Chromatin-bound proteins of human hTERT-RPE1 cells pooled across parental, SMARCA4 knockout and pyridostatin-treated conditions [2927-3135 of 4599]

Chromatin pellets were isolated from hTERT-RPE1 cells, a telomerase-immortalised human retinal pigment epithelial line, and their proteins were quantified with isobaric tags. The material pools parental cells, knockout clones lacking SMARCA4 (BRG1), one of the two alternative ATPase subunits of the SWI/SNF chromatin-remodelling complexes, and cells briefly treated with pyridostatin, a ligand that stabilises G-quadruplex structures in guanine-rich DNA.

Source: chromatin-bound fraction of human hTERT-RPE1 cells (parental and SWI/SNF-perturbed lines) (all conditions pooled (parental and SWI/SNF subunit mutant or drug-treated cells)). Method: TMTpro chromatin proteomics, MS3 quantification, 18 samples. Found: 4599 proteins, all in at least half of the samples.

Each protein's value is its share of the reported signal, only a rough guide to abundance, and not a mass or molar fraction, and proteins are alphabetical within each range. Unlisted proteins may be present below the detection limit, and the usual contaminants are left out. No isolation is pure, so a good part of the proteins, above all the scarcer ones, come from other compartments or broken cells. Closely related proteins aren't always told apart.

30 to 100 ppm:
Gene	Description	Annotated in
AARS1	Alanine--tRNA ligase, cytoplasmic	cytoplasm and nucleus
ABLIM1	Actin-binding LIM protein 1	cytoplasm and cytoskeleton
ADCY6	Adenylate cyclase type 6	cell membrane and cell projection
AIMP2	Aminoacyl tRNA synthase complex-interacting multifunctional protein 2	cytoplasm and cytosol
ALG13	UDP-N-acetylglucosamine transferase subunit ALG13	endoplasmic reticulum
ANKRD28	Serine/threonine-protein phosphatase 6 regulatory ankyrin repeat subunit A	nucleus and nucleoplasm
AP1M1	AP-1 complex subunit mu-1	Golgi and cytoplasmic vesicle
ARFGAP3	ADP-ribosylation factor GTPase-activating protein 3	cytoplasm and Golgi
ARHGAP17	Rho GTPase-activating protein 17	membrane and cytoplasm
ARPC4	Actin-related protein 2/3 complex subunit 4	cytoplasm and cytoskeleton
ATF1	Cyclic AMP-dependent transcription factor ATF-1	nucleus
ATP1B1	Sodium/potassium-transporting ATPase subunit beta-1	cell membrane and apical cell membrane
ATP2B1	Plasma membrane calcium-transporting ATPase 1	cell membrane and basolateral cell membrane
ATP5MJ	ATP synthase F(0) complex subunit j, mitochondrial	mitochondrion
ATP5PF	ATP synthase peripheral stalk subunit F6, mitochondrial	mitochondrion
BAIAP2	BAR/IMD domain-containing adapter protein 2	cytoplasm and membrane
BAP1	Ubiquitin carboxyl-terminal hydrolase BAP1	cytoplasm and nucleus
BCL2L13	Bcl-2-like protein 13	mitochondrion and nucleus
BIN1	Myc box-dependent-interacting protein 1	nucleus and cytoplasm
BRMS1	Breast cancer metastasis-suppressor 1	nucleus and cytoplasm
C9orf78	Splicing factor C9orf78	nucleus and chromosome
CAB39	Calcium-binding protein 39	cytoplasm
CALCOCO2	Calcium-binding and coiled-coil domain-containing protein 2	cytoplasm and perinuclear region
CARD19	Caspase recruitment domain-containing protein 19	nucleus and endoplasmic reticulum
CBR1	Carbonyl reductase [NADPH] 1	cytoplasm
CCDC167	Coiled-coil domain-containing protein 167	membrane
CCDC25	Coiled-coil domain-containing protein 25	cell membrane and endomembrane system
CCDC51	Mitochondrial potassium channel	mitochondrion
CDH13	Cadherin-13	cell membrane and cytoplasm
CEP290	Centrosomal protein of 290 kDa	cytoplasm and cytoskeleton
CLOCK	Circadian locomoter output cycles protein kaput	nucleus and cytoplasm
CLPTM1	Putative lipid scramblase CLPTM1	membrane
CLTB	Clathrin light chain B	cytoplasmic vesicle membrane and membrane
CNTNAP1	Contactin-associated protein 1	membrane and cell junction
COX18	Cytochrome c oxidase assembly protein COX18, mitochondrial	mitochondrion
CWC25	Pre-mRNA-splicing factor CWC25 homolog	nucleus
DBNL	Drebrin-like protein	cytoplasm and cytoskeleton
DERA	Deoxyribose-phosphate aldolase	cytoplasm and cytoplasmic granule
DHCR24	Delta(24)-sterol reductase	endoplasmic reticulum and Golgi
DHCR7	7-dehydrocholesterol reductase	endoplasmic reticulum
DICER1	Endoribonuclease Dicer	cytoplasm and perinuclear region
DNASE1L1	Deoxyribonuclease-1-like 1	endoplasmic reticulum
DPP9	Dipeptidyl peptidase 9	cytoplasm and cytosol
EIF2AK4	eIF-2-alpha kinase GCN2	cytoplasm
EIF2B5	Translation initiation factor eIF2B subunit epsilon	cytoplasm and cytosol
ELAC2	Zinc phosphodiesterase ELAC protein 2	mitochondrion and nucleus
ELOB	Elongin-B	nucleus
EMC9	ER membrane protein complex subunit 9	endoplasmic reticulum
EPG5	Ectopic P granules protein 5 homolog	cytoplasm and perinuclear region
EPHA5	Ephrin type-A receptor 5	cell membrane and cell projection
EPHX1	Epoxide hydrolase 1	microsome membrane and endoplasmic reticulum
EPS15L1	Epidermal growth factor receptor substrate 15-like 1	cell membrane and nucleus
EXTL3	Exostosin-like 3	endoplasmic reticulum and Golgi
FABP5	Fatty acid-binding protein 5	cytoplasm and nucleus
FANCD2	Fanconi anemia group D2 protein	nucleus
FBXO11	F-box only protein 11	nucleus and chromosome
FHOD1	FH1/FH2 domain-containing protein 1	cytoplasm and cytoskeleton
FMNL3	Formin-like protein 3	cytoplasm and cell membrane
FN3KRP	Ketosamine-3-kinase	
FRA10AC1	Protein FRA10AC1	nucleus
FYCO1	FYVE and coiled-coil domain-containing protein 1	cytoplasmic vesicle and autophagosome
GABARAPL2	Gamma-aminobutyric acid receptor-associated protein-like 2	cytoplasmic vesicle and autophagosome
GALNT1	Polypeptide N-acetylgalactosaminyltransferase 1	Golgi and secreted
GGH	Gamma-glutamyl hydrolase	secreted and extracellular space
GLRX5	Glutaredoxin-related protein 5, mitochondrial	mitochondrion
GLT8D1	Glycosyltransferase 8 domain-containing protein 1	membrane
GLT8D2	Glycosyltransferase 8 domain-containing protein 2	membrane
GNA11	Guanine nucleotide-binding protein subunit alpha-11	cell membrane and cytoplasm
GNB4	Guanine nucleotide-binding protein subunit beta-4	
GPATCH11	G patch domain-containing protein 11	chromosome and centromere
GPS1	COP9 signalosome complex subunit 1	cytoplasm and nucleus
GTF2H1	General transcription factor IIH subunit 1	nucleus
GTF2H5	General transcription factor IIH subunit 5	nucleus and cytoplasm
H3-7	Histone H3-7	nucleus and chromosome
HEBP1	Heme-binding protein 1	cytoplasm
HGS	Hepatocyte growth factor-regulated tyrosine kinase substrate	cytoplasm and early endosome membrane
HINT1	Adenosine 5'-monophosphoramidase HINT1	cytoplasm and nucleus
HMGXB4	HMG domain-containing protein 4	nucleus
HOMER3	Homer protein homolog 3	cytoplasm and postsynaptic density
HSD17B11	Estradiol 17-beta-dehydrogenase 11	endoplasmic reticulum and lipid droplet
IARS2	Isoleucine--tRNA ligase, mitochondrial	mitochondrion
IDH2	Isocitrate dehydrogenase [NADP], mitochondrial	mitochondrion
IFT122	Intraflagellar transport protein 122 homolog	cell projection and cilium
INPP5A	Inositol polyphosphate-5-phosphatase A	cell membrane and cell projection
IPO8	Importin-8	cytoplasm and nucleus
IWS1	Protein IWS1 homolog	nucleus
JMJD1C	Probable JmjC domain-containing histone demethylation protein 2C	nucleus
JUNB	Transcription factor JunB	nucleus
KANSL1	KAT8 regulatory NSL complex subunit 1	nucleus and chromosome
KANSL2	KAT8 regulatory NSL complex subunit 2	nucleus and mitochondrion
KANSL3	KAT8 regulatory NSL complex subunit 3	nucleus and mitochondrion
KIF2C	Kinesin-like protein KIF2C	cytoplasm and cytoskeleton
LAMTOR2	Ragulator complex protein LAMTOR2	late endosome membrane and lysosome
LANCL1	Glutathione S-transferase LANCL1	cytoplasm and cell membrane
LANCL2	LanC-like protein 2	nucleus and cytoplasm
LNPK	Endoplasmic reticulum junction formation protein lunapark	endoplasmic reticulum
LPCAT3	Lysophospholipid acyltransferase 5	endoplasmic reticulum
LRRFIP1	Leucine-rich repeat flightless-interacting protein 1	nucleus and cytoplasm
LSM2	U6 snRNA-associated Sm-like protein LSm2	nucleus
MAP4K3	Mitogen-activated protein kinase kinase kinase kinase 3	
MAT2A	S-adenosylmethionine synthase isoform type-2	
MED15	Mediator of RNA polymerase II transcription subunit 15	cytoplasm and nucleus
MED29	Mediator of RNA polymerase II transcription subunit 29	nucleus
METTL17	Ribosome assembly protein METTL17, mitochondrial	mitochondrion
MGAT5	Alpha-1,6-mannosylglycoprotein 6-beta-N-acetylglucosaminyltransferase A	Golgi and secreted
MLLT1	Protein ENL	nucleus
MORC2	ATPase MORC2	nucleus and cytoplasm
MRM2	rRNA methyltransferase 2, mitochondrial	mitochondrion
MRPL46	Large ribosomal subunit protein mL46	mitochondrion
MRPL49	Large ribosomal subunit protein mL49	mitochondrion
MTIF3	Translation initiation factor IF-3, mitochondrial	mitochondrion
MYO10	Unconventional myosin-X	cytoplasm and cytosol
N4BP2L2	NEDD4-binding protein 2-like 2	
NACC1	Nucleus accumbens-associated protein 1	nucleus and cytoplasm
NARS1	Asparagine--tRNA ligase, cytoplasmic	cytoplasm
NCBP2	Nuclear cap-binding protein subunit 2	nucleus and cytoplasm
NCOR1	Nuclear receptor corepressor 1	nucleus
NDUFA3	NADH dehydrogenase [ubiquinone] 1 alpha subcomplex subunit 3	mitochondrion
NDUFB4	NADH dehydrogenase [ubiquinone] 1 beta subcomplex subunit 4	mitochondrion
NEDD4	E3 ubiquitin-protein ligase NEDD4	cytoplasm and nucleus
NSMCE1	Non-structural maintenance of chromosomes element 1 homolog	nucleus and chromosome
NT5DC2	5'-nucleotidase domain-containing protein 2	cytoplasm
OCIAD1	OCIA domain-containing protein 1	endosome
P3H1	Prolyl 3-hydroxylase 1	endoplasmic reticulum and secreted
PAPSS1	Bifunctional 3'-phosphoadenosine 5'-phosphosulfate synthase 1	
PAXIP1	PAX-interacting protein 1	nucleus and chromosome
PBDC1	Protein PBDC1	
PBX2	Pre-B-cell leukemia transcription factor 2	nucleus
PCNP	PEST proteolytic signal-containing nuclear protein	nucleus
PCNX3	Pecanex-like protein 3	membrane
PCYOX1	Prenylcysteine oxidase 1	lysosome
PHLDB2	Pleckstrin homology-like domain family B member 2	cytoplasm and cell cortex
PIGN	GPI ethanolamine phosphate transferase 1	endoplasmic reticulum
PISD	Phosphatidylserine decarboxylase proenzyme, mitochondrial	mitochondrion and cytoplasm
PMPCB	Mitochondrial-processing peptidase subunit beta	mitochondrion
PODXL	Podocalyxin	apical cell membrane and cell projection
POSTN	Periostin	Golgi and secreted
POT1	Protection of telomeres protein 1	nucleus and chromosome
PPP1R18	Phostensin	cytoplasm and cytoskeleton
PRKAA1	5'-AMP-activated protein kinase catalytic subunit alpha-1	cytoplasm and nucleus
PRR11	Proline-rich protein 11	cytoplasm and nucleus
PSMA7	Proteasome subunit alpha type-7	cytoplasm and nucleus
PSME3	Proteasome activator complex subunit 3	nucleus and cytoplasm
PTCD1	Pentatricopeptide repeat-containing protein 1, mitochondrial	mitochondrion
PTGES3	Prostaglandin E synthase 3	cytoplasm
PUM1	Pumilio homolog 1	cytoplasm and p-body
PUM2	Pumilio homolog 2	cytoplasm and cytoplasmic granule
RAB11FIP5	Rab11 family-interacting protein 5	cytoplasm and recycling endosome membrane
RAB23	Ras-related protein Rab-23	cell membrane and cytoplasm
RAB2B	Ras-related protein Rab-2B	cell membrane and endoplasmic reticulum
RAB3GAP2	Rab3 GTPase-activating protein non-catalytic subunit	cytoplasm and endoplasmic reticulum
RAPH1	Ras-associated and pleckstrin homology domains-containing protein 1	cell membrane and cell projection
RBM23	Probable RNA-binding protein 23	nucleus
RIF1	Telomere-associated protein RIF1	nucleus and chromosome
RNF40	E3 ubiquitin-protein ligase BRE1B	nucleus
RPLP1	Large ribosomal subunit protein P1	
RPS27	Small ribosomal subunit protein eS27	cytoplasm and nucleus
RPUSD3	Mitochondrial mRNA pseudouridine synthase RPUSD3	mitochondrion
RREB1	Ras-responsive element-binding protein 1	nucleus
RSBN1L	Lysine-specific demethylase RSBN1L	nucleus
S100A9	Protein S100-A9	secreted and cytoplasm
SARS2	Serine--tRNA ligase, mitochondrial	mitochondrion
SEC22B	Vesicle-trafficking protein SEC22b	endoplasmic reticulum and Golgi
SETDB2	Histone-lysine N-methyltransferase SETDB2	nucleus and chromosome
SHTN1	Shootin-1	perikaryon and cell projection
SLC35E1	Solute carrier family 35 member E1	membrane
SLC8A1	Sodium/calcium exchanger 1	cell membrane
SLC9A6	Sodium/hydrogen exchanger 6	endosome membrane and recycling endosome membrane
SMAD1	Mothers against decapentaplegic homolog 1	cytoplasm and nucleus
SORBS2	Sorbin and SH3 domain-containing protein 2	cytoplasm and perinuclear region
SORT1	Sortilin	Golgi and endosome membrane
SPART	Spartin	cytoplasm and midbody
SREBF2	Sterol regulatory element-binding protein 2	endoplasmic reticulum and Golgi
SSR3	Translocon-associated protein subunit gamma	endoplasmic reticulum
SUCLG1	Succinate--CoA ligase [ADP/GDP-forming] subunit alpha, mitochondrial	mitochondrion
SYNJ2	Synaptojanin-2	cytoplasm and cell membrane
SYT11	Synaptotagmin-11	cytoplasmic vesicle membrane and perikaryon
SYVN1	E3 ubiquitin-protein ligase synoviolin	endoplasmic reticulum
TADA2B	Transcriptional adapter 2-beta	nucleus
TAF8	Transcription initiation factor TFIID subunit 8	nucleus and cytoplasm
TBC1D15	TBC1 domain family member 15	cytoplasm
TBL1XR1	F-box-like/WD repeat-containing protein TBL1XR1	nucleus
TEAD3	Transcriptional enhancer factor TEF-5	nucleus
TFAP2A	Transcription factor AP-2-alpha	nucleus
TFB2M	Dimethyladenosine transferase 2, mitochondrial	mitochondrion
TIMM29	Mitochondrial import inner membrane translocase subunit Tim29	mitochondrion
TMA16	Translation machinery-associated protein 16	nucleus
TMEM168	Transmembrane protein 168	nucleus
TMEM30A	Cell cycle control protein 50A	membrane and cell membrane
TMEM33	Transmembrane protein 33	endoplasmic reticulum and melanosome
TNC	Tenascin	secreted and extracellular space
TNRC6B	Trinucleotide repeat-containing gene 6B protein	cytoplasm and p-body
TOPORS	E3 ubiquitin-protein ligase Topors	nucleus and pml body
TRPS1	Zinc finger transcription factor Trps1	nucleus
TSFM	Elongation factor Ts, mitochondrial	mitochondrion
TWF2	Twinfilin-2	cytoplasm and cytoskeleton
TXNRD1	Thioredoxin reductase 1, cytoplasmic	cytoplasm and nucleus
UBAC2	Ubiquitin-associated domain-containing protein 2	endoplasmic reticulum
UBE2L3	Ubiquitin-conjugating enzyme E2 L3	nucleus and cytoplasm
UBE3B	Ubiquitin-protein ligase E3B	postsynaptic density
VPS13A	Intermembrane lipid transfer protein VPS13A	mitochondrion and endoplasmic reticulum
VPS13C	Intermembrane lipid transfer protein VPS13C	mitochondrion and lipid droplet
VRK3	Serine/threonine-protein kinase VRK3	nucleus and cytoplasm
WDR35	WD repeat-containing protein 35	cytoplasm and cytoskeleton
ZBTB11	Zinc finger and BTB domain-containing protein 11	nucleus and nucleolus
ZBTB4	Zinc finger and BTB domain-containing protein 4	nucleus and chromosome
ZBTB45	Zinc finger and BTB domain-containing protein 45	nucleus
ZC3H10	Zinc finger CCCH domain-containing protein 10	nucleus
ZEB1	Zinc finger E-box-binding homeobox 1	nucleus